Ribokinase (RBKS) in Homo sapiens [Q9H477]

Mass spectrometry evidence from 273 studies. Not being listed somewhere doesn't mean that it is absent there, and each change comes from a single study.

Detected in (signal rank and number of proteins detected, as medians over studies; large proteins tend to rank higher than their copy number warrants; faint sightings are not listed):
* jejunal enterocytes [#740 of 6200 (1 study)]
* jejunal mucosa [#980 of 6400 (1 study)]
* primary hepatocytes [#950 of 4900 (3 studies, 850 to 1100)]
* 2-cell embryo [#1200 of 6100 (1 study)]
* mammary xenograft tumor (Homo sapiens with Mus musculus) [#1400 of 8100 (1 study)]
* Caco-2 cells [#1000 of 3900 (2 studies, 570 to 1500)]
* feces [#400 of 610 (1 study)]
* articular chondrocytes [#1500 of 7200 (1 study)]
* nasal epithelium ALI culture [#1200 of 4300 (1 study)]
* nasal epithelium ALI culture (Homo sapiens with Severe acute respiratory syndrome coronavirus 2) [#1200 of 4300 (1 study)]
* liver [#1400 of 4800 (17 studies, middle half 1000 to 2000)]
* air-liquid interface bronchial epithelial cultures (Homo sapiens with Rhinovirus C) [#880 of 1900 (1 study)]
* germinal vesicle oocytes [#1600 of 6000 (1 study)]
* hepatocytes [#1200 of 3500 (7 studies, 880 to 2200)]
* choroid plexus organoids [#1700 of 6300 (1 study)]
* kidney [#1300 of 3900 (5 studies, 1100 to 2000)]
* testis [#1600 of 5700 (1 study)]
* bronchoalveolar lavage fluid [#940 of 1900 (2 studies, 550 to 1300)]
* kidney cortex [#1800 of 6200 (1 study)]
* tear fluid [#1300 of 3200 (2 studies, 940 to 1800)]
* infected red blood cells (Plasmodium falciparum with Homo sapiens) [#1100 of 1900 (1 study)]
* liver spheroids [#2000 of 5900 (1 study)]
* skeletal muscle [#1500 of 3600 (6 studies, 550 to 2700)]
* pancreas [#2000 of 5500 (2 studies, 1200 to 2800)]
* synovial fibroblasts [#1300 of 2200 (1 study)]
* cerebellum [#1700 of 3700 (1 study)]
* urine [#1400 of 2300 (2 studies, 1200 to 1500)]
* HepaRG cells [#1200 of 1800 (1 study)]
* intestine [#1300 of 2200 (1 study)]
* honeycomb cyst airway [#1700 of 3500 (1 study)]
* THP-1 cells [#2400 of 6300 (4 studies, 1700 to 4100)]
* exocrine pancreas [#2300 of 5800 (2 studies, 2100 to 2500)]
* kidney tubulointerstitium [#2500 of 6800 (1 study)]
* ileum [#1800 of 3500 (1 study)]
* myocardium [#2400 of 6000 (1 study)]
* intestinal organoid monolayers (Homo sapiens with microbial community) [#2500 of 6300 (1 study)]
* metastatic pancreatic ductal adenocarcinoma tumor [#2600 of 7000 (1 study)]
* olfactory bulb [#1800 of 3300 (1 study)]
* colon organoids [#2600 of 6800 (1 study)]
* RMG-1 cells [#1600 of 2500 (1 study)]
* hepatocyte spheroids [#1800 of 3200 (3 studies, 1600 to 2300)]
* pancreatic neuroendocrine neoplasm [#2700 of 7000 (1 study)]
* IGROV1 cells [#2400 of 5200 (1 study)]
* NB1 cells [#3000 of 8300 (2 studies, 2100 to 3900)]
* renal proximal tubular epithelial cells [#2600 of 6400 (1 study)]
* brainstem [#2100 of 4000 (1 study)]
* anterior lens capsule [#2500 of 5500 (1 study)]
* iPSC-derived dopaminergic neurons [#3200 of 8800 (1 study)]
* renal proximal tubular epithelial cells (Homo sapiens with BK polyomavirus) [#2700 of 6400 (1 study)]
* adrenal gland [#2700 of 6300 (1 study)]
* OVSAHO cells [#2400 of 5000 (1 study)]
* cerebral organoids [#2800 of 6900 (2 studies, 1300 to 4400)]
* cultured adipocytes [#2600 of 6000 (1 study)]
* low-grade serous ovarian carcinoma cell lines [#2600 of 5500 (1 study)]
* cartilage chondrocytes [#1900 of 3100 (1 study)]
* pancreatic islets [#2700 of 5800 (2 studies, 2500 to 2800)]
* A549 cells (Homo sapiens with Influenza A virus) [#3300 of 8600 (3 studies, 3200 to 5300)]
* head and neck squamous cell carcinoma tumor [#3400 of 9200 (1 study)]
* neutrophils [#2500 of 5000 (1 study)]
* left ventricle [#2500 of 5000 (3 studies, 2400 to 2700)]
* mammary epithelial and breast cancer cell lines [#2400 of 4300 (1 study)]
* frontal cortex [#2700 of 5500 (2 studies, 1900 to 3400)]
* interventricular septum [#2700 of 5400 (1 study)]
* left atrium [#2700 of 5300 (1 study)]
* A549-ACE2 cells (Homo sapiens with Severe acute respiratory syndrome coronavirus 2) [#2800 of 5700 (1 study)]
* leukemic stem/progenitor cells [#3300 of 7800 (1 study)]
* C3A cells [#2200 of 3400 (1 study)]
* iPSC-derived retinal pigment epithelium [#3300 of 7600 (1 study)]
* NCI-H2030 cells [#2900 of 5600 (2 studies, 2300 to 3500)]
* olfactory mucosa [#2300 of 3300 (1 study)]
* soleus muscle [#2400 of 3600 (1 study)]
* A549-ACE2 cells (Homo sapiens with Severe acute respiratory syndrome-related coronavirus) [#3000 of 5700 (1 study)]
* right atrium [#2900 of 5200 (2 studies, 2600 to 3100)]
* colon cancer cells [#3100 of 6100 (1 study)]
* A549 cells [#3600 of 7500 (11 studies, middle half 2900 to 4200)]
* medulloblastoma tumor [#3800 of 8300 (1 study)]
* EBC-1 cells [#3500 of 7100 (1 study)]
* A549-ACE2 cells [#3200 of 5700 (1 study)]
* SK-OV-3 cells [#3000 of 4900 (1 study)]
* HepG2 cells [#3800 of 7900 (8 studies, middle half 3400 to 4300)]
* NCI-H1975 cells [#3900 of 7900 (1 study)]
* ovarian tumor [#3700 of 7300 (3 studies, 3700 to 3800)]
* thyroid gland [#2800 of 4100 (2 studies, 2700 to 2900)]
* iPSC-derived cortical neurons [#3000 of 4600 (1 study)]
* skin [#3000 of 4800 (1 study)]
* ovarian carcinoma [#2900 of 4400 (1 study)]
* blood neutrophils [#3000 of 4500 (3 studies, 2800 to 3100)]
* MM6 cells [#3400 of 5900 (1 study)]
* pancreatic duct-like organoids [#3100 of 5000 (2 studies, 2700 to 3600)]
* induced neurons [#3900 of 7600 (3 studies, 1600 to 6700)]
* PANC-1 cells [#3700 of 6800 (2 studies, 2600 to 4900)]
* THP-1 macrophages (Homo sapiens with Vaccinia virus) [#3800 of 7200 (1 study)]
* thoracic aorta [#3700 of 6800 (1 study)]
* cerebral cortex [#3400 of 5500 (2 studies, 3300 to 3400)]
* heart [#2900 of 4200 (1 study)]
* LNCaP AI cells [#3700 of 6700 (1 study)]
* 22Rv1 cells [#3800 of 7000 (2 studies, 2700 to 4900)]
* heart left ventricle [#3400 of 5500 (3 studies, 900 to 3400)]
* A549-hACE2 cells (Homo sapiens with Severe acute respiratory syndrome coronavirus 2) [#3800 of 6700 (1 study)]
* A549-hACE2 cells [#3800 of 6700 (1 study)]
* PC-3 cells [#4000 of 7600 (3 studies, 3600 to 6100)]
* THP-1 macrophages [#3400 of 5500 (3 studies, 2400 to 3600)]
* hippocampus [#3200 of 4800 (1 study)]
* peripheral blood mononuclear cells [#3600 of 6100 (2 studies, 3400 to 3900)]
* lung [#4600 of 9800 (2 studies, 4400 to 4900)]
* synovial membrane [#3900 of 7000 (1 study)]
* MOLM-13 cells [#4100 of 7600 (2 studies, 3100 to 5100)]
* AML cells [#3900 of 6600 (1 study)]
* colorectal tumor [#4800 of 10000 (1 study)]
* LNCaP cells [#3900 of 6600 (3 studies, 2800 to 6000)]
* MV4-11 cells [#4100 of 7000 (4 studies, 2700 to 4700)]
* Caco-2 cells (Homo sapiens with Severe acute respiratory syndrome coronavirus 2) [#3500 of 5200 (1 study)]
* medulloblastoma [#4300 of 7700 (2 studies, 3700 to 4900)]
* peripheral blood leukemia cells [#3800 of 5800 (1 study)]
* iPSC-derived neurons [#4200 of 6900 (3 studies, 1800 to 4400)]
* A431 cells [#4500 of 7900 (1 study)]
* intestinal epithelial cell monolayers [#3700 of 5500 (1 study)]
* A-498 cells [#4400 of 7400 (1 study)]
* NCI-H1568 cells [#4300 of 7200 (1 study)]
* neurons [#3900 of 5800 (1 study)]
* transplanted colon organoids [#4200 of 6700 (1 study)]
* SKOV3-IP1 cells [#4100 of 6300 (1 study)]
* skin organoid epidermis [#4400 of 7100 (1 study)]
* ovarian clear cell carcinoma cells [#4100 of 6100 (1 study)]
* prostate cancer cells [#5200 of 9600 (1 study)]
* breast [#4500 of 7300 (1 study)]
* JHOC-5 cells [#4400 of 6900 (2 studies, 3000 to 5900)]
* kidney tubular epithelial cells [#5200 of 9200 (1 study)]
* MDA-MB-231 cells [#4200 of 6100 (6 studies, 3100 to 6000)]
* MCF-7 cells [#4800 of 7800 (5 studies, 3900 to 4900)]
* iPSC-derived midbrain progenitor cells [#4500 of 6700 (1 study)]
* KM12C cells [#4500 of 6800 (1 study)]
* liver metastasis [#4600 of 7000 (1 study)]
* GP2d cells [#4500 of 6700 (1 study)]
* MIA PaCa-2 cells [#4600 of 7000 (3 studies, 4400 to 5700)]
* T-ALL cells [#4800 of 7500 (1 study)]
* SW1990 cells [#4700 of 7000 (1 study)]
* white matter [#4700 of 6900 (1 study)]
* DAOY cells [#4700 of 7000 (1 study)]
* Calu-3 cells (Homo sapiens with Severe acute respiratory syndrome coronavirus 2) [#4900 of 7400 (1 study)]
* U937 cells [#4900 of 7300 (1 study)]
* MM.1S cells [#4800 of 7000 (3 studies, 2100 to 5400)]
* RKO cells [#4900 of 7300 (1 study)]
* dermal fibroblasts [#4900 of 7100 (2 studies, 3900 to 5900)]
* LPS141 cells [#5300 of 8200 (1 study)]
* giant cell tumor of bone cells [#4900 of 7000 (1 study)]
* RC-K8 cells [#5200 of 7800 (1 study)]
* SW480 cells [#5500 of 8500 (1 study)]
* NCI-H929 cells [#5600 of 8500 (1 study)]
* BLM cells [#5400 of 7700 (1 study)]
* Huh7 cells [#6200 of 10000 (2 studies, 5700 to 6700)]
* LS180 cells [#6500 of 11000 (1 study)]
* mobilized peripheral blood CD34+ cells [#5700 of 8300 (1 study)]
* SW1463 cells [#5900 of 8600 (1 study)]
* SNU-C5 cells (Homo sapiens with Escherichia coli) [#6200 of 9100 (1 study)]
* MDA-MB-468 cells [#6800 of 11000 (1 study)]
* Merkel cell carcinoma xenograft tumor (Homo sapiens with Mus musculus) [#7100 of 11000 (1 study)]

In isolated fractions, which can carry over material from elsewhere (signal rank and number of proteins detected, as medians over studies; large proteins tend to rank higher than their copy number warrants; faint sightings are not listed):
* retina, RIPA buffer extract [#1100 of 4600 (1 study)]

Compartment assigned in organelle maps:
* cytosol [HEK293 cells, SGBS adipocytes, SGBS preadipocytes, iNeurons, A549 cells]

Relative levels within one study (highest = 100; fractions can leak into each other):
* kidney cancer cell lines 100, biliary tract cancer cell lines 91, stomach cancer cell lines 41, liver cancer cell lines 41, down to autonomic ganglia cancer cell lines 16
* SK-BR-3 cells 100, HCC70 cells 78, LCC2 cells 72, HCC1937 cells 72, down to HCC1187 cells 28
* HCC1419 cells 100, MDA-MB-157 cells 86, HCC38 cells 80, T47D cells 55, down to BT-20 cells 29
* MDA-MB-231 cells 100, MDA-MB-453 cells 64, MDA-MB-468 cells 55, HCC2157 cells 54, down to SUM185PE cells 36
* hepatocytes 100
* MM1 cells 100, MOLM-13 cells 45, MM6 cells 36, MV4-11 cells 20, down to OCI-AML3 cells 6
* TMD5 cells 100, KARPAS-45 cells 82, BE-13 cells 81, MOLT-13 cells 77, down to ALL-SIL cells 26
* adipocytes 100, white adipose tissue 71, stromal vascular fraction 41
* NCI-H2030 cells 100, NCI-H1975 cells 28, A431 cells 19, MCF7 cells 16, down to SK-MEL-2 cells 5
* PANC-1 cells 100, HPAC cells 27, SW1990 cells 25, MIA PaCa-2 cells 24, down to Panc 10.05 cells 1
* OVSAHO cells 100, IGROV1 cells 87, JHOC-5 cells 63, SK-OV-3 cells 57, down to NIH:OVCAR-3 cells 22
* NOMO-1 cells 100, MOLM-16 cells 43, K562 cells 10

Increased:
* 22Rv1 prostate cancer cells vs benign RWPE-1 cells, both in MEM, in human 22Rv1 prostate cancer cells vs human RWPE-1 benign prostate epithelial cells: 2-fold (n=3)
* gefitinib (48 h) vs untreated, both with BCL6 siRNA, in human A431 epidermoid carcinoma cells: 1.4-fold (n=3)
* bleomycin (60 ug/mL, 72 h) vs DMSO control, in human A549 lung adenocarcinoma cells: 1.7-fold (n=5)
* cisplatin vs dimethylformamide vehicle, in human A549 lung carcinoma cells: 1.7-fold (n=5)
* cortical organoids (IDMA medium) vs undifferentiated iPSCs, in 10-week cortical organoids differentiated from human induced pluripotent stem cells vs human induced pluripotent stem cells (UCLiOO017-A-1 line): quantified only in IDMA organoid (n=3)
* Torin vs DMSO, in cultured human cells (FamC set): 1.6-fold (n=4)
* FBL knockdown vs scrambled control, 96 h, in cultured human cells: 1.4-fold (n=3)
* 60 days of differentiation vs undifferentiated stem cells, in human neocortex-derived neuroepithelial stem cell cultures: 2.5-fold (n=3)
* 90 days of differentiation vs undifferentiated stem cells, in human neocortex-derived neuroepithelial stem cell cultures: 3.6-fold (n=3)
* embryoid bodies vs iPSCs, in embryoid bodies differentiated from human hi12 iPSCs vs human hi12 induced pluripotent stem cells: 2-fold (n=3)
* cerebral amyloid angiopathy vs non-demented controls (Braak 0-3), in frontal cortex tissue homogenates from human donors: 1.7-fold (n=5)
* 5 µM FRB44 vs untreated, in patient-derived GNS166 glioma stem cells cultured as adherent neural stem cell cultures: 2.2-fold (n=4)
* 5 µM FRB56 vs untreated, in patient-derived GNS166 glioma stem cells cultured as adherent neural stem cell cultures: 2.3-fold (n=4)
* gefitinib-resistant HCC827/GR vs parental HCC827, in human HCC827 lung adenocarcinoma cells: 4.1-fold (n=3)
* miR-34a vs negative control siRNA, in human HEK293T cells: 1.5-fold (n=5)
* abasic-modified miR-34a vs negative control siRNA, in human HEK293T cells: 1.4-fold (n=5)
* Inflachromene (5 days) vs untreated, in proliferative early-passage human IMR90 lung fibroblasts: 1.6-fold (n=3)
* differentiation time point 10 vs time point 1, in human iPSC-derived NGN2-induced glutamatergic neurons: 3.9-fold (n=2)
* 9 days of differentiation vs undifferentiated iPSCs, in human iPSC-derived NGN2-induced glial-free excitatory neurons (igNeurons) differentiated from iPSCs: 2.7-fold (n=3)
* day 40 neurons vs undifferentiated iPSCs, in human iPSC-derived NGN2-induced glial-free excitatory neurons (igNeurons) differentiated from iPSCs: 2.7-fold (n=3)
* day 7 of neuronal induction vs undifferentiated iPSCs, in human iPSC-derived cells carrying doxycycline-inducible NGN2, cultured feeder-free: 7.2-fold (n=3)
* day 14 of neuronal induction vs undifferentiated iPSCs, in human iPSC-derived cells carrying doxycycline-inducible NGN2, cultured feeder-free: 7.3-fold (n=3)
* day 3 of neuronal differentiation vs undifferentiated iPSCs, in human KOLF2.1J iPSCs differentiated into neurons in culture: 1.8-fold (n=5)
* day 7 of neuronal differentiation vs undifferentiated iPSCs, in human KOLF2.1J iPSCs differentiated into neurons in culture: 2.4-fold (n=5)
* day 10 of neuronal differentiation vs undifferentiated iPSCs, in human KOLF2.1J iPSCs differentiated into neurons in culture: 5.9-fold (n=5)
* day 14 of neuronal differentiation vs undifferentiated iPSCs, in human KOLF2.1J iPSCs differentiated into neurons in culture: 8.3-fold (n=5); this study has 2 more such comparisons
* day 13 of differentiation vs day 0 iPSCs, in human Ff-I01 iPSCs differentiated into hepatocyte-like cells in 2D culture: 1.4-fold (n=3)
* day 21 of differentiation vs day 0 iPSCs, in human Ff-I01 iPSCs differentiated into hepatocyte-like cells in 2D culture: 2.6-fold (n=3)
* basal-out suspension culture vs Matrigel culture, both in differentiation medium for 6 days, in human jejunal enteroids derived from adult stem cells: 7.5-fold (n=4)
* apical-out suspension culture vs Matrigel culture, both in differentiation medium for 6 days, in human jejunal enteroids derived from adult stem cells: 23-fold (n=4)
* LNCaP prostate cancer cells vs benign RWPE-1 cells, both in MEM, in human LNCaP prostate cancer cells vs human RWPE-1 benign prostate epithelial cells: 2-fold (n=3)
* STARD7 shRNA knockdown vs control shRNA, in human MCF7 breast cancer cells: 1.9-fold (n=3)
* long-term estrogen-deprived (LTED) cells in their own estrogen-free medium vs parental cells in normal medium, in human MCF7 breast cancer cells: 2.3-fold (n=3)
* long-term estrogen deprivation vs parental regular medium, in human MCF7 breast cancer cells: 1.8-fold (n=3)
* palbociclib (7 days) vs DMSO, in serum-containing medium, in human MDA-MB-231 breast cancer cells: 1.6-fold (n=2)
* palbociclib (7 days) vs DMSO, serum-free medium for the last 24 h, in human MDA-MB-231 breast cancer cells: 1.5-fold (n=3)
* radioresistant vs parental (radiosensitive), in human MDA-MB-231 triple-negative breast cancer cells: 2.7-fold (n=3)
* YKL-06-102 (24 h) vs DMSO, in human MM.1S multiple myeloma cells: 1.3-fold (n=2)
* 100 nM crenolanib vs DMSO control, in human MOLM-14 acute myeloid leukemia cells: 1.5-fold (n=3)
* crenolanib plus HPI-1 combination vs DMSO control, in human MOLM-14 acute myeloid leukemia cells: 1.5-fold (n=3)
* ALKAL2 with lorlatinib vs ALKAL2 alone, 24 h, in human NB1 neuroblastoma cells: 1.5-fold (n=2)
* DOT1L inhibitor plus EZH2 inhibitor vs DMSO, in human OCI-Ly18 diffuse large B cell lymphoma cells: 1.7-fold (n=4)
* MEK inhibitor (72 h) vs DMSO, in human high-grade serous ovarian cancer cells: 1.6-fold (n=3)
* RMC-7977 (168 h) vs DMSO, in human PANC-1 pancreatic cancer cells: 1.7-fold (n=3)
* JWJ-01-306 (5 days) vs DMSO, in human pancreatic ductal adenocarcinoma cells: 1.6-fold (n=3)
* sotorasib plus JWJ-01-306 vs sotorasib alone (5 days), in human pancreatic ductal adenocarcinoma cells: 1.6-fold (n=3)
* day 59 duct-like organoids vs day 13 pancreatic progenitors, in pancreatic cells differentiated in vitro from human embryonic stem cell line HUES8: 1.3-fold (n=3)
* 5 uM brequinar (7 days) vs DMSO, in human PaTu-8902 pancreatic cancer cells: 1.4-fold (n=3)
* β-boswellic acid (50 µM, 48 h) vs untreated, in human PC-3 prostate cancer cells: 1.5-fold (n=3)
* day 3 vs day 0 of neuronal induction, 2D culture, in human ReNcell neural stem cells differentiated into neurons: 1.8-fold (n=2)
* day 8 vs day 0 of neuronal induction, 2D culture, in human ReNcell neural stem cells differentiated into neurons: 2.9-fold (n=2)
* day 18 vs day 0 of neuronal induction, 2D culture, in human ReNcell neural stem cells differentiated into neurons: 2.4-fold (n=2)
* day 3 vs day 0 of neuronal induction, 3D culture, in human ReNcell neural stem cells differentiated into neurons: 1.9-fold (n=2)
* day 8 vs day 0 of neuronal induction, 3D culture, in human ReNcell neural stem cells differentiated into neurons: 1.8-fold (n=2)
* differentiation for 10 days vs undifferentiated, wild type, in human SH-SY5Y neuroblastoma cells: 2-fold (n=3)
* 4 days vs 0 min of differentiation, in human pluripotent stem cells differentiating into cerebral organoids: 1.4-fold (n=4)
* early-onset Alzheimer's disease vs age-matched cognitively unimpaired younger controls, in post-mortem middle temporal lobe grey matter from human donors: 3.2-fold (n=11)
* PMA-differentiated M0 macrophages vs undifferentiated THP-1 monocytes, in PMA-differentiated human THP-1 macrophages vs human THP-1 cells: 1.7-fold (n=3)

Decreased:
* IFN-beta deltaS13 10x vs mock, in human A549 lung epithelial cells carrying an ISG15-promoter Renilla reporter (AIR cells): 1.5-fold (n=3)
* TGS1 knockdown vs control shRNA, in human acute myeloid leukaemia cells: 1.6-fold (n=3)
* term vs second trimester gestation, in extracellular vesicles isolated from human amniotic fluid: 2.7-fold (n=6)
* osteogenic induction for 14 days vs growth medium (day 0), mock control cells, in human ASC/TERT1 adipose-derived mesenchymal stem cells carrying an empty vector: 2.3-fold (n=3)
* osteogenic induction for 14 days vs growth medium (day 0), control shRNA cells, in human ASC/TERT1 adipose-derived mesenchymal stem cells carrying a control shRNA vector: 1.9-fold (n=3)
* EBV infection (4 days) vs uninfected, in primary B cells isolated from human peripheral blood and cultured: 1.9-fold (n=3)
* EBV infection (7 days) vs uninfected, in primary B cells isolated from human peripheral blood and cultured: 2-fold (n=3)
* EBV infection (14 days) vs uninfected, in primary B cells isolated from human peripheral blood and cultured: 2.2-fold (n=3)
* EBV infection (28 days) vs uninfected, in primary B cells isolated from human peripheral blood and cultured: 2.6-fold (n=3)
* colorectal cancer tumor vs adjacent normal tissue, in colon tissue from colorectal cancer patients: 1.7-fold (n=45)
* differentiated cells vs stem cells, in differentiated epithelial cells of human colon organoids grown in vitro vs stem cells of human colon organoids grown in vitro: 1.7-fold (n=3)
* goblet cells vs stem cells, in goblet cells of human colon organoids grown in vitro vs stem cells of human colon organoids grown in vitro: 4.3-fold (n=3)
* invasive carcinoma vs FOXJ1-negative epithelium, in laser-microdissected epithelial cells from human fallopian tube lesions and high-grade serous carcinoma: 1.6-fold (n=6)
* BRG1 knockout after 8 months vs early time point, in human HCT116 colorectal cancer cells: 1.8-fold (n=2)
* MG132 (from 2 h after infection) vs no MG132, in vaccinia virus infection at 12 h, in human HFFF-TERT fibroblasts: 1.4-fold (n=3)
* CCPG1 loss added to FAM134A/B/C and TEX264 quadruple knockout (quintuple vs quadruple knockout), in day-12 induced neurons derived from human H9 embryonic stem cells: 1.4-fold (n=3)
* iPSC 201B7 vs parental dermal fibroblasts, in human induced pluripotent stem cells 201B7 vs human dermal fibroblasts HDF1388 in culture: 2.3-fold (n=3)
* day 4 of differentiation vs day 0 iPSCs, in human Ff-I01 iPSCs differentiated into hepatocyte-like cells in 2D culture: 1.5-fold (n=2)
* day 7 of differentiation vs day 0 iPSCs, in human Ff-I01 iPSCs differentiated into hepatocyte-like cells in 2D culture: 2.9-fold (n=3)
* day 9 of differentiation vs day 0 iPSCs, in human Ff-I01 iPSCs differentiated into hepatocyte-like cells in 2D culture: 2-fold (n=3)
* chromophobe renal cell carcinoma tumour vs adjacent healthy kidney tissue, in adjacent non-tumour kidney tissue from patients with chromophobe renal cell carcinoma: quantified only in healthy kidney (n=10)
* hepatocellular carcinoma tumor vs adjacent non-tumor tissue, in liver tissue from patients with hepatocellular carcinoma: 3.3-fold (n=124)
* hepatocellular carcinoma tumor vs matched adjacent non-tumor tissue, in liver tissue of hepatocellular carcinoma patients: 2.2-fold (n=8)
* lymphocyte-rich hepatocellular carcinoma vs adjacent normal tissue, in formalin-fixed paraffin-embedded liver tissue from patients with hepatocellular carcinoma: 2.7-fold (n=13)
* hepatocellular carcinoma tumor vs adjacent non-tumorous liver, in immune cell-depleted cell pellets (tumor, hepatocyte and stromal cells) from liver tissue of patients with hepatocellular carcinoma: 2.9-fold (n=29)
* severe alcohol-related hepatitis vs healthy liver, in RIPA-soluble protein fraction of human liver tissue: 1.6-fold (n=11)
* squamous cell carcinoma vs adenocarcinoma, in early-stage non-small cell lung cancer tumours: 1.5-fold (n=32)
* large cell neuroendocrine carcinoma vs adenocarcinoma, in early-stage non-small cell lung cancer tumours: 1.6-fold (n=10)
* tamoxifen-resistant (TAMR) vs parental, both serum-starved and unstimulated, in human MCF7 breast cancer cells: 1.6-fold (n=3)
* 10 µM TCBPS vs DMSO (4 days), in in vitro differentiated human SGBS adipocytes: 1.5-fold (n=4)
* MZ1-resistant vs parental, in human SUM159 breast cancer cells: quantified only in parental (n=4)
* day 60 vs day 40, in intact dorsal forebrain-enriched telencephalic organoids grown from human H9 embryonic stem cells: 1.7-fold (n=3)

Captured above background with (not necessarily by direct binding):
* GOPC-ROS1 pull-down vs empty vector pull-down, in affinity purifications from immortalized normal human astrocytes: 3.6-fold (n=3)

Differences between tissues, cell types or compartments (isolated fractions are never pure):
* primary adipocytes vs stromal vascular fraction, in Homo sapiens: 2.2-fold higher (n=7)
* nucleus vs cytosol, resting cells, in Homo sapiens CD4+ T cells: 6-fold lower (n=3)
* membrane/organelle fraction vs cytosol, resting cells, in Homo sapiens CD4+ T cells: 4.3-fold lower (n=3)
* FOXJ1-positive vs FOXJ1-negative epithelium, in laser-microdissected epithelial cells from human fallopian tube lesions and high-grade serous carcinoma: 2.7-fold higher (n=25)
* hepatic stellate cells vs hepatocytes, in Homo sapiens: quantified only in Hepatocytes (n=3)
* HepG2 cells vs PH5CH hepatocytes, in Homo sapiens: 7-fold higher (n=3)
* KURAMOCHI vs OVSAHO cells, in Homo sapiens: quantified only in OVSAHO (n=6)
* liver sinusoidal endothelial cells vs hepatocytes, in Homo sapiens: quantified only in Hepatocytes (n=3)
* ductal organoids vs exocrine tissue, in Homo sapiens: 4.4-fold lower (n=2)